**Oryza sativa Os03g0210600 – Os03g0210600 protein [A0A0P0VUL0]**

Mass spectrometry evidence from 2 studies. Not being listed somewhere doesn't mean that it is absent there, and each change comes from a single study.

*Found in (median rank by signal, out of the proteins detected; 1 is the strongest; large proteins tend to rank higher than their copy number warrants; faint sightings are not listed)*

- shoot — rank 2500 of 4300 (1 study)
- seedling — rank 2600 of 4200 (1 study)
- shoot (Oryza sativa with Rhizoctonia solani) — rank 2700 of 4300 (1 study)